Arabidopsis thaliana PYL2 – Abscisic acid receptor PYL2 [O80992]

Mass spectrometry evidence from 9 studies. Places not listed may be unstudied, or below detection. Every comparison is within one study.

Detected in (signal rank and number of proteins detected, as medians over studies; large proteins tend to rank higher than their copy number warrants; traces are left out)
leaf; #2200 of 4300 (1 study)
seedling; #2800 of 5000 (6 studies, 1200 to 3700)

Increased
imbibed (48 h) vs after-ripened seeds, monosomal fraction — seeds of Arabidopsis thaliana accession Col-0 — 3-fold (n=3)
imbibed (48 h) vs after-ripened seeds, monosomal fraction — seeds of Arabidopsis thaliana accession Cvi-0 — 2.5-fold (n=3)

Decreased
72 h white light vs 0 h (etiolated) — whole seedlings of Arabidopsis thaliana Col-0 grown 3 days in the dark — 3.1-fold (n=3)
nitrogen starvation vs control with nitrogen — Arabidopsis thaliana Col-0 plants — 3.3-fold (n=4)
nitrogen starvation vs control with nitrogen, in atg5 knockout — Arabidopsis thaliana plants — 2.7-fold (n=4)
nitrogen starvation vs control with nitrogen, in atg7 knockout — Arabidopsis thaliana plants — 4.4-fold (n=4)